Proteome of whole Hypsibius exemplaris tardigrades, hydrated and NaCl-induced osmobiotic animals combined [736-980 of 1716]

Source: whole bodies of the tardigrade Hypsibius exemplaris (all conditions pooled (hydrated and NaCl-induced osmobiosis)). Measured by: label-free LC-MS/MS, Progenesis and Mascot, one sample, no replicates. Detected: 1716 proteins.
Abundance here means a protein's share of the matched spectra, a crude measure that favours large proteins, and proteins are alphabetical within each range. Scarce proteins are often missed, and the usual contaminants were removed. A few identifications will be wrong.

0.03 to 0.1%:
symbol	protein
BV898_00012	Ras-related protein Rap-1b
BV898_00054	Uncharacterized protein
BV898_00151	Putative Angiopoietin-related protein 6
BV898_00586	Methyltransf_25 domain-containing protein
BV898_01092	NPCBM domain-containing protein
BV898_01245	Trans-1,2-dihydrobenzene-1,2-diol dehydrogenase
BV898_01246	Protein transport protein Sec61 subunit alpha isoform B
BV898_01248	Ubiquitin-60S ribosomal protein L40
BV898_01398	Virginiamycin B lyase
BV898_01435	Dolichol-phosphate mannosyltransferase subunit 1
BV898_01499	Putative LDLR chaperone boca
BV898_01598	Tropomodulin
BV898_01870	cAMP-dependent protein kinase type II regulatory subunit
BV898_02269	Polypeptide N-acetylgalactosaminyltransferase 11
BV898_02275	F-actin-capping protein subunit alpha
BV898_02544	Protein deglycase DJ-1
BV898_02815	LysM domain-containing protein
BV898_02975	Putative SH3 domain-binding glutamic acid-rich protein-like protein
BV898_03433	Glucosylceramidase
BV898_03463	NADH-ubiquinone oxidoreductase 75 kDa subunit, mitochondrial
BV898_03577	Dipeptidyl peptidase 2
BV898_03607	GDP-L-fucose synthase
BV898_03642	Nucleobindin-2
BV898_04269	Lissencephaly-1 homolog
BV898_04444	Secreted protein
BV898_04540	Glycine N-acyltransferase-like protein
BV898_04607	Stress response protein NST1-like
BV898_05376	Sorting nexin-2
BV898_05494	26S proteasome non-ATPase regulatory subunit 13
BV898_05934	Dihydropyrimidinase
BV898_07062	Dehydrogenase/reductase SDR family member 11
BV898_07126	Adenylosuccinate lyase
BV898_07130	Secreted protein
BV898_07132	PP28 domain-containing protein
BV898_07418	Chitin-binding type-2 domain-containing protein
BV898_08002	Heterogeneous nuclear ribonucleoprotein A1, A2/B1-like protein
BV898_08661	Glyco_hydro_114 domain-containing protein
BV898_09437	Proliferating cell nuclear antigen
BV898_10846	Galactokinase
BV898_10880	Low-density lipoprotein receptor-related protein 2
BV898_11178	Eukaryotic translation initiation factor 3 subunit H
BV898_11354	Putative 60S acidic ribosomal protein P1
BV898_11508	Glycine cleavage system P protein
BV898_11587	Dynamin GTPase
BV898_11657	Putative 60S ribosomal protein L24
BV898_12428	DnaJ-like protein subfamily B member 4
BV898_12475	V-type proton ATPase subunit C
BV898_12604	Cytochrome c oxidase subunit 5B, mitochondrial
BV898_13013	Zeta-crystallin
BV898_13266	26S protease regulatory subunit 6B
BV898_13267	Putative Hypoxanthine-guanine phosphoribosyltransferase
BV898_13336	Lysosome-associated membrane glycoprotein 2
BV898_13946	Putative Dihydropteridine reductase
BV898_20162	Proteasome subunit beta

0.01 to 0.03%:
symbol	protein_name
A0A0U3ABK6	Putative SPARC-related modular calcium-binding protein 1
BV898_00036	IgA FC receptor
BV898_00048	Collagen alpha-1(IV) chain
BV898_00088	Eukaryotic peptide chain release factor subunit 1
BV898_00115	Dolichyl-diphosphooligosaccharide--protein glycotransferase
BV898_00237	2-oxoisovalerate dehydrogenase subunit beta, mitochondrial
BV898_00312	SUEL-type lectin domain-containing protein
BV898_00589	Epoxide hydrolase
BV898_00600	Insulin-degrading enzyme
BV898_00701	Prohibitin
BV898_00978	Mitogen-activated protein kinase
BV898_01000	Oxysterol-binding protein 1
BV898_01024	Putative tricarboxylate transport protein, mitochondrial
BV898_01053	AFG3-like protein 2
BV898_01093	Conserved secreted protein
BV898_01097	Putative Very-long-chain 3-oxoacyl-CoA reductase
BV898_01169	Dolichyl-diphosphooligosaccharide--protein glycotransferase
BV898_01218	CAP domain-containing protein
BV898_01239	Corticotropin-releasing factor-binding protein
BV898_01247	RuvB-like helicase
BV898_01270	Adapter molecule Crk
BV898_01434	RICIN domain-containing protein
BV898_01448	SLT domain-containing protein
BV898_01455	Putative PDZ and LIM domain protein 3
BV898_01543	DnaJ-like protein subfamily A member 1
BV898_01592	Phenylalanine--tRNA ligase
BV898_01618	Ubiquitin-like-conjugating enzyme ATG3
BV898_01629	Acyl-CoA synthetase short-chain family member 3, mitochondrial
BV898_01735	Putative Thioredoxin, mitochondrial
BV898_01810	Superoxide dismutase
BV898_01822	40S ribosomal protein S27
BV898_01886	Putative Inner nuclear membrane protein Man1
BV898_02016	Homogentisate 1,2-dioxygenase
BV898_02031	Ras-related protein Rab6
BV898_02193	F-box-like/WD repeat-containing protein TBL1XR1
BV898_02217	Mannose-1-phosphate guanylyltransferase
BV898_02325	Disintegrin domain-containing protein
BV898_02520	Glutaredoxin-2, mitochondrial
BV898_02676	Plastin-1
BV898_02813	Macrophage mannose receptor 1
BV898_02949	Putative RNA-binding protein squid
BV898_03000	PBPe domain-containing protein
BV898_03102	Putative Microsomal glutathione S-transferase 2
BV898_03297	ZP domain-containing protein
BV898_03325	E1 ubiquitin-activating enzyme
BV898_03369	Putative Tubulin polymerization-promoting protein-like protein
BV898_03472	MARVEL domain-containing protein
BV898_03515	Capsid protein
BV898_03536	Cloroperoxidase
BV898_03600	Putative 60S ribosomal protein L44
BV898_03601	Translocon-associated protein subunit delta
BV898_03690	Alkaline phosphatase
BV898_03694	V-type proton ATPase subunit G
BV898_03721	Uncharacterized protein
BV898_03772	Ras-related protein Rab-35
BV898_03781	Putative OCIA domain-containing protein 1
BV898_03808	Alpha-amylase
BV898_03843	Tetraspanin
BV898_03845	Tetraspanin
BV898_03866	3-hydroxyisobutyryl-CoA hydrolase, mitochondrial
BV898_03891	Selenoprotein O
BV898_03923	Putative General stress protein 69
BV898_03958	3-oxoacyl-[acyl-carrier-protein] synthase
BV898_04133	Dehydrogenase/reductase SDR family member 1
BV898_04174	Eukaryotic translation initiation factor 3 subunit B
BV898_04247	Carboxypeptidase
BV898_04293	Carnitine O-palmitoyltransferase 2, mitochondrial
BV898_04359	A to I editase domain-containing protein
BV898_04450	ATP synthase subunit O, mitochondrial
BV898_04457	NYN domain-containing protein
BV898_04472	Putative Nose resistant to fluoxetine protein 6
BV898_04492	Integrin alpha-PS1
BV898_04657	Putative Prostaglandin F synthase
BV898_04886	26S protease regulatory subunit 6A
BV898_05111	LIM zinc-binding domain-containing protein
BV898_05126	Prostaglandin F synthase 1
BV898_05182	Ras-related protein Rab-10
BV898_05261	Glutathione synthetase
BV898_05320	Valine--tRNA ligase
BV898_05379	Cystatin domain-containing protein
BV898_05483	NAD(P)-bd_dom domain-containing protein
BV898_05512	Sorting nexin-6
BV898_05577	V-type proton ATPase subunit D
BV898_05599	Putative Aromatic-amino-acid aminotransferase 1
BV898_05783	Uncharacterized protein
BV898_06007	Secreted protein
BV898_06065	Amino_oxidase domain-containing protein
BV898_06069	rRNA 2'-O-methyltransferase fibrillarin
BV898_06157	Putative Maltase 2
BV898_06185	Lipase_3 domain-containing protein
BV898_06223	NADH-ubiquinone reductase complex 1 MLRQ subunit
BV898_06399	Putative Apolipoprotein D
BV898_06447	Methyltransf_25 domain-containing protein
BV898_06478	Putative Testicular acid phosphatase-like protein
BV898_06584	Mitochondrial 2-oxoglutarate/malate carrier protein
BV898_06718	Putative Atrial natriuretic peptide-converting enzyme
BV898_07086	3-hydroxyisobutyrate dehydrogenase
BV898_07207	Putative Ubiquinone biosynthesis O-methyltransferase
BV898_07227	Putative Calcium/calmodulin-dependent protein kinase type II subunit beta
BV898_07390	Thioredoxin domain-containing protein 17
BV898_07455	5'-AMP-activated protein kinase subunit gamma-2
BV898_07462	Serine/threonine-protein phosphatase
BV898_07527	Putative Ribonuclease UK114
BV898_07530	SRPBCC family protein
BV898_07537	NADH-cytochrome b5 reductase
BV898_07578	Glycine-rich cell wall structural protein 1
BV898_07617	Lon protease homolog, mitochondrial
BV898_07620	Bifunctional 3'-phosphoadenosine 5'-phosphosulfate synthase
BV898_07697	Adenylate kinase isoenzyme 1
BV898_07714	Kinesin heavy chain
BV898_07823	Putative Synapse-associated protein 1
BV898_07911	Putative Serpin B4
BV898_08104	Actin-related protein 3
BV898_08120	60S ribosomal protein L38
BV898_08138	Hsp90 chaperone protein kinase-targeting subunit
BV898_08141	Ras-like protein 2
BV898_08163	Chitin-binding type-2 domain-containing protein
BV898_08173	Signal recognition particle subunit SRP72
BV898_08193	Ras-related protein Rab-5B
BV898_08204	Putative TLR4 interactor with leucine rich repeats
BV898_08321	Peptidase M12A domain-containing protein
BV898_08432	Pre-mRNA-processing-splicing factor 8
BV898_08463	Putative Eukaryotic translation initiation factor 4H
BV898_08508	Multidrug resistance-associated protein 1
BV898_08585	Bulb-type lectin domain-containing protein
BV898_08768	Putative Isochorismatase domain-containing protein 1
BV898_08786	Cathepsin L
BV898_08836	Translocon-associated protein subunit alpha
BV898_08926	Mucin-5AC-like
BV898_08941	DUF5117 domain-containing protein
BV898_08961	Putative Ganglioside GM2 activator
BV898_08971	Oxoglutarate dehydrogenase (succinyl-transferring)
BV898_09110	Ig-like domain-containing protein
BV898_09249	Adenine phosphoribosyltransferase
BV898_09416	Putative 2-oxoglutarate dehydrogenase E1 component DHKTD1, mitochondrial
BV898_09516	Purine nucleoside phosphorylase
BV898_09753	Late embryogenesis abundant protein D-29-like
BV898_09795	L-sorbosone dehydrogenase
BV898_09819	NADH dehydrogenase [ubiquinone] iron-sulfur protein 3, mitochondrial
BV898_09897	26S proteasome non-ATPase regulatory subunit 14
BV898_09936	Putative Cytochrome b561
BV898_09944	Nodal modulator 3
BV898_09962	Putative ATP synthase subunit g, mitochondrial
BV898_10043	Threonine synthase-like 2
BV898_10066	RRM domain-containing protein
BV898_10129	UMP-CMP kinase
BV898_10230	3-hydroxyanthranilate 3,4-dioxygenase
BV898_10283	Isoamyl acetate-hydrolyzing esterase 1 homolog
BV898_10547	ADP/ATP translocase
BV898_10586	N-acetylneuraminate lyase
BV898_10876	Secreted protein
BV898_10964	Spaetzle domain-containing protein
BV898_10974	Lipoprotein
BV898_10983	Dihydrolipoamide acetyltransferase component of pyruvate dehydrogenase complex
BV898_11035	SsDNA binding protein
BV898_11147	MORN repeat-containing protein
BV898_11376	Ras-related protein Rab-14
BV898_11477	Trehalase
BV898_11527	Putative Serine/arginine-rich splicing factor 1
BV898_11615	RNA helicase
BV898_11777	Sulfite oxidase
BV898_11789	Late embryogenesis abundant protein D-29
BV898_12076	Transmembrane emp24 domain-containing protein
BV898_12104	60S ribosomal protein L34
BV898_12252	Integrin beta
BV898_12319	Apoptosis inhibitor 5
BV898_12324	Putative Cellular retinoic acid-binding protein 2
BV898_12401	Putative Neural cell adhesion molecule 1
BV898_12523	Dimethylargininase
BV898_12548	Protein arginine N-methyltransferase 8
BV898_12576	Succinate dehydrogenase [ubiquinone] iron-sulfur subunit, mitochondrial
BV898_12639	Phosphoribosyl pyrophosphate synthase-associated protein 2
BV898_12778	Putative acyl-CoA dehydrogenase 6
BV898_12868	MAM domain-containing protein
BV898_12892	GCS light chain
BV898_12956	Putative Lupus La protein-like protein A
BV898_12976	Eukaryotic translation initiation factor 3 subunit K
BV898_13070	Putative Apoptotic chromatin condensation inducer in the nucleus
BV898_13158	Chitin-binding type-2 domain-containing protein
BV898_13257	DNA topoisomerase I
BV898_13271	Dipeptidyl peptidase 4
BV898_13272	NADH dehydrogenase [ubiquinone] flavoprotein 2, mitochondrial
BV898_13800	Histone deacetylase
BV898_13977	Putative 3-oxoacyl-[acyl-carrier-protein] reductase FabG
BV898_13978	Myosin heavy chain 95F
BV898_13992	Endoplasmic reticulum resident protein 44
BV898_14087	Putative ATP synthase subunit f, mitochondrial
BV898_14163	Cytochrome P450 2J6
BV898_14178	Similar to
BV898_14295	DUF1761-domain-containing protein
BV898_20146	RNA helicase